**Ddo D-aspartate oxidase in Rattus norvegicus**

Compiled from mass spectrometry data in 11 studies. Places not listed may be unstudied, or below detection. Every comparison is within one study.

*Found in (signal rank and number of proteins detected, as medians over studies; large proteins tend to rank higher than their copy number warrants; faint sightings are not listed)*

• kidney | #1800 of 7300 (3 studies, 1500 to 2900)
• kidney tubules | #2300 of 5900 (1 study)
• glomerulus | #2700 of 6200 (1 study)
• frontal cortex | #3300 of 6700 (1 study)
• liver | #3200 of 5900 (2 studies, 2900 to 3500)
• spinal cord | #3400 of 6600 (3 studies, 3100 to 4100)
• hippocampus | #3900 of 6700 (2 studies, 3000 to 4800)

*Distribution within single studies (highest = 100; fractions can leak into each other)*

• kidney 100, skeletal muscle 23

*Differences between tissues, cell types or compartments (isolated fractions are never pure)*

• lung vs kidney [Rattus norvegicus]: quantified only in kidney (n=4)
• leg muscle vs kidney [Rattus norvegicus]: 4x lower (n=4)
• testis vs kidney [Rattus norvegicus]: quantified only in kidney (n=4)